== PC O-16:1_14:0 ==

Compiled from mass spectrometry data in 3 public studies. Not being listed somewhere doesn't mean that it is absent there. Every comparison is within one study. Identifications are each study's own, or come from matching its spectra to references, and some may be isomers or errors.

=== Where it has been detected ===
• PANC-1 cells (Homo sapiens); 2 studies
• MIA PaCa-2 cells (Homo sapiens); 2 studies
• optic tectum (Xenopus laevis); 1 study

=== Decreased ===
• human MiaPaCa2 pancreatic cancer cells | gemcitabine-resistant vs control | 1.8-fold (n=3)